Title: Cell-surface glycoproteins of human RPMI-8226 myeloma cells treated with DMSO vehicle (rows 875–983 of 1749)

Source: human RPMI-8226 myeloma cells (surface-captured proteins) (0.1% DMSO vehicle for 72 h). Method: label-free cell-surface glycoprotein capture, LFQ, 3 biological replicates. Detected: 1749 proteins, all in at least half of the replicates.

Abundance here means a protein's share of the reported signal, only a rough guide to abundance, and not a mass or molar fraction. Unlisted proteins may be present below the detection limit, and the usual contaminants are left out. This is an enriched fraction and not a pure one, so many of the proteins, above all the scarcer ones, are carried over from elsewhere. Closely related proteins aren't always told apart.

{"gene_name": "AP2M1", "protein_name": "AP-2 complex subunit mu", "amount (ppm)": 130, "annotated_in": "cell membrane and membrane"}
{"gene_name": "SDCBP", "protein_name": "Syntenin-1", "amount (ppm)": 130, "annotated_in": "cell junction and focal adhesion"}
{"gene_name": "OAS2", "protein_name": "2'-5'-oligoadenylate synthase 2", "amount (ppm)": 130, "annotated_in": "cytoplasm and perinuclear region"}
{"gene_name": "GNAS", "protein_name": "Guanine nucleotide-binding protein G(s) subunit alpha isoforms short", "amount (ppm)": 130, "annotated_in": "cell membrane"}
{"gene_name": "SERPINH1", "protein_name": "Serpin H1", "amount (ppm)": 130, "annotated_in": "endoplasmic reticulum"}
{"gene_name": "PSMC6", "protein_name": "26S proteasome regulatory subunit 10B", "amount (ppm)": 120, "annotated_in": "cytoplasm and nucleus"}
{"gene_name": "DNAJC7", "protein_name": "DnaJ homolog subfamily C member 7", "amount (ppm)": 120, "annotated_in": "cytoplasm and nucleus"}
{"gene_name": "SNRPB2", "protein_name": "U2 small nuclear ribonucleoprotein B''", "amount (ppm)": 120, "annotated_in": "nucleus"}
{"gene_name": "MCAM", "protein_name": "Cell surface glycoprotein MUC18", "amount (ppm)": 120, "annotated_in": "membrane"}
{"gene_name": "RPA1", "protein_name": "Replication protein A 70 kDa DNA-binding subunit", "amount (ppm)": 120, "annotated_in": "nucleus and pml body"}
{"gene_name": "MYO18A", "protein_name": "Unconventional myosin-XVIIIa", "amount (ppm)": 120, "annotated_in": "Golgi and cytoplasm"}
{"gene_name": "NOP2", "protein_name": "28S rRNA (cytosine(4447)-C(5))-methyltransferase", "amount (ppm)": 120, "annotated_in": "nucleus and nucleolus"}
{"gene_name": "CCR1", "protein_name": "C-C chemokine receptor type 1", "amount (ppm)": 120, "annotated_in": "cell membrane"}
{"gene_name": "SLC20A2", "protein_name": "Sodium-dependent phosphate transporter 2", "amount (ppm)": 120, "annotated_in": "cell membrane and apical cell membrane"}
{"gene_name": "NCAM1", "protein_name": "Neural cell adhesion molecule 1", "amount (ppm)": 120, "annotated_in": "cell membrane and secreted"}
{"gene_name": "RAB21", "protein_name": "Ras-related protein Rab-21", "amount (ppm)": 120, "annotated_in": "endoplasmic reticulum and Golgi"}
{"gene_name": "ARHGAP45", "protein_name": "Rho GTPase-activating protein 45", "amount (ppm)": 120, "annotated_in": "cytoplasm and cell projection"}
{"gene_name": "ATP6AP1", "protein_name": "V-type proton ATPase subunit S1", "amount (ppm)": 120, "annotated_in": "endoplasmic reticulum and cytoplasmic vesicle"}
{"gene_name": "KPNA4", "protein_name": "Importin subunit alpha-3", "amount (ppm)": 120, "annotated_in": "cytoplasm and nucleus"}
{"gene_name": "MBNL1", "protein_name": "Muscleblind-like protein 1", "amount (ppm)": 120, "annotated_in": "nucleus and cytoplasm"}
{"gene_name": "PRMT5", "protein_name": "Protein arginine N-methyltransferase 5", "amount (ppm)": 120, "annotated_in": "cytoplasm and nucleus"}
{"gene_name": "NDUFA10", "protein_name": "NADH dehydrogenase [ubiquinone] 1 alpha subcomplex subunit 10, mitochondrial", "amount (ppm)": 120, "annotated_in": "mitochondrion"}
{"gene_name": "GNL3", "protein_name": "Guanine nucleotide-binding protein-like 3", "amount (ppm)": 120, "annotated_in": "nucleus and nucleolus"}
{"gene_name": "DBN1", "protein_name": "Drebrin", "amount (ppm)": 120, "annotated_in": "cytoplasm and cell projection"}
{"gene_name": "LYAR", "protein_name": "Cell growth-regulating nucleolar protein", "amount (ppm)": 120, "annotated_in": "nucleus and nucleolus"}
{"gene_name": "SACM1L", "protein_name": "Phosphatidylinositol-3-phosphatase SAC1", "amount (ppm)": 120, "annotated_in": "endoplasmic reticulum and Golgi"}
{"gene_name": "FAM3C", "protein_name": "Protein FAM3C", "amount (ppm)": 120, "annotated_in": "secreted and cytoplasmic vesicle"}
{"gene_name": "NLN", "protein_name": "Neurolysin, mitochondrial", "amount (ppm)": 120, "annotated_in": "mitochondrion and cytoplasm"}
{"gene_name": "COX7C", "protein_name": "Cytochrome c oxidase subunit 7C, mitochondrial", "amount (ppm)": 120, "annotated_in": "mitochondrion"}
{"gene_name": "TARS2", "protein_name": "Threonine--tRNA ligase, mitochondrial", "amount (ppm)": 120, "annotated_in": "mitochondrion"}
{"gene_name": "ABI1", "protein_name": "Abl interactor 1", "amount (ppm)": 120, "annotated_in": "cytoplasm and nucleus"}
{"gene_name": "NAPRT", "protein_name": "Nicotinate phosphoribosyltransferase", "amount (ppm)": 120, "annotated_in": "cytoplasm and cytosol"}
{"gene_name": "MRPL3", "protein_name": "Large ribosomal subunit protein uL3m", "amount (ppm)": 120, "annotated_in": "mitochondrion"}
{"gene_name": "SUN2", "protein_name": "SUN domain-containing protein 2", "amount (ppm)": 120, "annotated_in": "nucleus and endosome membrane"}
{"gene_name": "CAT", "protein_name": "Catalase", "amount (ppm)": 120, "annotated_in": "peroxisome"}
{"gene_name": "GATD3", "protein_name": "Glutamine amidotransferase-like class 1 domain-containing protein 3, mitochondrial", "amount (ppm)": 120, "annotated_in": "mitochondrion"}
{"gene_name": "SNTB2", "protein_name": "Beta-2-syntrophin", "amount (ppm)": 120, "annotated_in": "membrane and cytoplasmic vesicle"}
{"gene_name": "RALY", "protein_name": "RNA-binding protein Raly", "amount (ppm)": 120, "annotated_in": "nucleus"}
{"gene_name": "TXLNG", "protein_name": "Gamma-taxilin", "amount (ppm)": 120, "annotated_in": "nucleus and cytoplasm"}
{"gene_name": "TMEM43", "protein_name": "Transmembrane protein 43", "amount (ppm)": 120, "annotated_in": "endoplasmic reticulum and nucleus"}
{"gene_name": "AP2A1", "protein_name": "AP-2 complex subunit alpha-1", "amount (ppm)": 120, "annotated_in": "cell membrane and membrane"}
{"gene_name": "LDHB", "protein_name": "L-lactate dehydrogenase B chain", "amount (ppm)": 120, "annotated_in": "cytoplasm and mitochondrion"}
{"gene_name": "MRPL49", "protein_name": "Large ribosomal subunit protein mL49", "amount (ppm)": 120, "annotated_in": "mitochondrion"}
{"gene_name": "TKT", "protein_name": "Transketolase", "amount (ppm)": 110, "annotated_in": ""}
{"gene_name": "JAK1", "protein_name": "Tyrosine-protein kinase JAK1", "amount (ppm)": 110, "annotated_in": "endomembrane system"}
{"gene_name": "NDUFS1", "protein_name": "NADH-ubiquinone oxidoreductase 75 kDa subunit, mitochondrial", "amount (ppm)": 110, "annotated_in": "mitochondrion"}
{"gene_name": "NOB1", "protein_name": "RNA-binding protein NOB1", "amount (ppm)": 110, "annotated_in": "nucleus"}
{"gene_name": "SDF2", "protein_name": "Stromal cell-derived factor 2", "amount (ppm)": 110, "annotated_in": "secreted"}
{"gene_name": "HNRNPAB", "protein_name": "Heterogeneous nuclear ribonucleoprotein A/B", "amount (ppm)": 110, "annotated_in": "nucleus and cytoplasm"}
{"gene_name": "EIF4B", "protein_name": "Eukaryotic translation initiation factor 4B", "amount (ppm)": 110, "annotated_in": ""}
{"gene_name": "EIF2A", "protein_name": "Eukaryotic translation initiation factor 2A", "amount (ppm)": 110, "annotated_in": ""}
{"gene_name": "DAP3", "protein_name": "Small ribosomal subunit protein mS29", "amount (ppm)": 110, "annotated_in": "mitochondrion"}
{"gene_name": "LARP1", "protein_name": "La-related protein 1", "amount (ppm)": 110, "annotated_in": "cytoplasm and cytoplasmic granule"}
{"gene_name": "LPXN", "protein_name": "Leupaxin", "amount (ppm)": 110, "annotated_in": "cytoplasm and cell junction"}
{"gene_name": "TTLL12", "protein_name": "Tubulin--tyrosine ligase-like protein 12", "amount (ppm)": 110, "annotated_in": "cytoplasm and midbody"}
{"gene_name": "DCTPP1", "protein_name": "dCTP pyrophosphatase 1", "amount (ppm)": 110, "annotated_in": "mitochondrion and nucleus"}
{"gene_name": "AUP1", "protein_name": "Lipid droplet-regulating VLDL assembly factor AUP1", "amount (ppm)": 110, "annotated_in": "endoplasmic reticulum and lipid droplet"}
{"gene_name": "EHD1", "protein_name": "EH domain-containing protein 1", "amount (ppm)": 110, "annotated_in": "recycling endosome membrane and early endosome membrane"}
{"gene_name": "RBMX/RBMXL1", "protein_name": "RNA-binding motif protein, X chromosome", "amount (ppm)": 110, "annotated_in": "nucleus"}
{"gene_name": "TCIRG1", "protein_name": "V-type proton ATPase 116 kDa subunit a 3", "amount (ppm)": 110, "annotated_in": "membrane"}
{"gene_name": "PDCD11", "protein_name": "Protein RRP5 homolog", "amount (ppm)": 110, "annotated_in": "nucleus and nucleolus"}
{"gene_name": "VPS13C", "protein_name": "Intermembrane lipid transfer protein VPS13C", "amount (ppm)": 110, "annotated_in": "mitochondrion and lipid droplet"}
{"gene_name": "BLVRA", "protein_name": "Biliverdin reductase A", "amount (ppm)": 110, "annotated_in": "cytoplasm and cytosol"}
{"gene_name": "ITGAV", "protein_name": "Integrin alpha-V", "amount (ppm)": 110, "annotated_in": "cell membrane and cell junction"}
{"gene_name": "LIN7C/LIN7A", "protein_name": "Protein lin-7 homolog C", "amount (ppm)": 110, "annotated_in": "cell membrane and basolateral cell membrane"}
{"gene_name": "POLR1A", "protein_name": "DNA-directed RNA polymerase I subunit RPA1", "amount (ppm)": 110, "annotated_in": "nucleus and nucleolus"}
{"gene_name": "MRPS9", "protein_name": "Small ribosomal subunit protein uS9m", "amount (ppm)": 110, "annotated_in": "mitochondrion"}
{"gene_name": "PMVK", "protein_name": "Phosphomevalonate kinase", "amount (ppm)": 110, "annotated_in": "cytoplasm and cytosol"}
{"gene_name": "YWHAB", "protein_name": "14-3-3 protein beta/alpha", "amount (ppm)": 110, "annotated_in": "cytoplasm and melanosome"}
{"gene_name": "HCLS1", "protein_name": "Hematopoietic lineage cell-specific protein", "amount (ppm)": 110, "annotated_in": "membrane and cytoplasm"}
{"gene_name": "CPSF6", "protein_name": "Cleavage and polyadenylation specificity factor subunit 6", "amount (ppm)": 110, "annotated_in": "nucleus and nucleoplasm"}
{"gene_name": "FUBP3", "protein_name": "Far upstream element-binding protein 3", "amount (ppm)": 110, "annotated_in": "nucleus"}
{"gene_name": "RNH1", "protein_name": "Ribonuclease inhibitor", "amount (ppm)": 110, "annotated_in": "cytoplasm and nucleus"}
{"gene_name": "AP3M1", "protein_name": "AP-3 complex subunit mu-1", "amount (ppm)": 110, "annotated_in": "Golgi and cytoplasmic vesicle membrane"}
{"gene_name": "DOCK2", "protein_name": "Dedicator of cytokinesis protein 2", "amount (ppm)": 110, "annotated_in": "endomembrane system and cytoplasm"}
{"gene_name": "EMD", "protein_name": "Emerin", "amount (ppm)": 110, "annotated_in": "nucleus"}
{"gene_name": "PPOX", "protein_name": "Protoporphyrinogen oxidase", "amount (ppm)": 110, "annotated_in": "mitochondrion"}
{"gene_name": "G6PD", "protein_name": "Glucose-6-phosphate 1-dehydrogenase", "amount (ppm)": 100, "annotated_in": "cytoplasm and cytosol"}
{"gene_name": "RAB8A", "protein_name": "Ras-related protein Rab-8A", "amount (ppm)": 100, "annotated_in": "cell membrane and Golgi"}
{"gene_name": "PPIG", "protein_name": "Peptidyl-prolyl cis-trans isomerase G", "amount (ppm)": 100, "annotated_in": "nucleus"}
{"gene_name": "RCN2", "protein_name": "Reticulocalbin-2", "amount (ppm)": 100, "annotated_in": "endoplasmic reticulum"}
{"gene_name": "ZNF207", "protein_name": "BUB3-interacting and GLEBS motif-containing protein ZNF207", "amount (ppm)": 100, "annotated_in": "nucleus and chromosome"}
{"gene_name": "BAG6", "protein_name": "Large proline-rich protein BAG6", "amount (ppm)": 100, "annotated_in": "cytoplasm and cytosol"}
{"gene_name": "ATAD3B", "protein_name": "ATPase family AAA domain-containing protein 3B", "amount (ppm)": 100, "annotated_in": "mitochondrion"}
{"gene_name": "BCHE", "protein_name": "Cholinesterase", "amount (ppm)": 100, "annotated_in": "secreted"}
{"gene_name": "LDLR", "protein_name": "Low-density lipoprotein receptor", "amount (ppm)": 100, "annotated_in": "cell membrane and membrane"}
{"gene_name": "SLC7A11", "protein_name": "Cystine/glutamate transporter", "amount (ppm)": 100, "annotated_in": "cell membrane and cell projection"}
{"gene_name": "NAP1L4", "protein_name": "Nucleosome assembly protein 1-like 4", "amount (ppm)": 100, "annotated_in": "nucleus and cytoplasm"}
{"gene_name": "YWHAH", "protein_name": "14-3-3 protein eta", "amount (ppm)": 100, "annotated_in": ""}
{"gene_name": "SET/SETSIP", "protein_name": "Protein SET", "amount (ppm)": 100, "annotated_in": "cytoplasm and cytosol"}
{"gene_name": "PSMD7", "protein_name": "26S proteasome non-ATPase regulatory subunit 7", "amount (ppm)": 100, "annotated_in": ""}
{"gene_name": "MGAT2", "protein_name": "Alpha-1,6-mannosyl-glycoprotein 2-beta-N-acetylglucosaminyltransferase", "amount (ppm)": 100, "annotated_in": "Golgi"}
{"gene_name": "TPX2", "protein_name": "Targeting protein for Xklp2", "amount (ppm)": 100, "annotated_in": "nucleus and cytoplasm"}
{"gene_name": "NCAPG", "protein_name": "Condensin complex subunit 3", "amount (ppm)": 100, "annotated_in": "nucleus and cytoplasm"}
{"gene_name": "GCDH", "protein_name": "Glutaryl-CoA dehydrogenase, mitochondrial", "amount (ppm)": 100, "annotated_in": "mitochondrion"}
{"gene_name": "POLR1C", "protein_name": "DNA-directed RNA polymerases I and III subunit RPAC1", "amount (ppm)": 100, "annotated_in": "nucleus and nucleolus"}
{"gene_name": "PVR", "protein_name": "Poliovirus receptor", "amount (ppm)": 100, "annotated_in": "cell membrane and secreted"}
{"gene_name": "ACOT9", "protein_name": "Acyl-coenzyme A thioesterase 9, mitochondrial", "amount (ppm)": 100, "annotated_in": "mitochondrion"}
{"gene_name": "AIFM1", "protein_name": "Apoptosis-inducing factor 1, mitochondrial", "amount (ppm)": 99, "annotated_in": "mitochondrion and cytoplasm"}
{"gene_name": "PDHB", "protein_name": "Pyruvate dehydrogenase E1 component subunit beta, mitochondrial", "amount (ppm)": 99, "annotated_in": "mitochondrion"}
{"gene_name": "NIPSNAP1", "protein_name": "Protein NipSnap homolog 1", "amount (ppm)": 99, "annotated_in": "mitochondrion"}
{"gene_name": "GOLM1", "protein_name": "Golgi membrane protein 1", "amount (ppm)": 99, "annotated_in": "Golgi"}
{"gene_name": "SAFB", "protein_name": "Scaffold attachment factor B1", "amount (ppm)": 99, "annotated_in": "nucleus"}
{"gene_name": "RPL37A", "protein_name": "Large ribosomal subunit protein eL43", "amount (ppm)": 99, "annotated_in": "cytoplasm"}
{"gene_name": "PDS5B", "protein_name": "Sister chromatid cohesion protein PDS5 homolog B", "amount (ppm)": 99, "annotated_in": "nucleus"}
{"gene_name": "CPSF7", "protein_name": "Cleavage and polyadenylation specificity factor subunit 7", "amount (ppm)": 99, "annotated_in": "nucleus and cytoplasm"}
{"gene_name": "PTCD3", "protein_name": "Small ribosomal subunit protein mS39", "amount (ppm)": 99, "annotated_in": "mitochondrion"}
{"gene_name": "UBR5", "protein_name": "E3 ubiquitin-protein ligase UBR5", "amount (ppm)": 99, "annotated_in": "nucleus and cytoplasm"}
{"gene_name": "TMEM63A", "protein_name": "Mechanosensitive cation channel TMEM63A", "amount (ppm)": 98, "annotated_in": "lysosome and early endosome membrane"}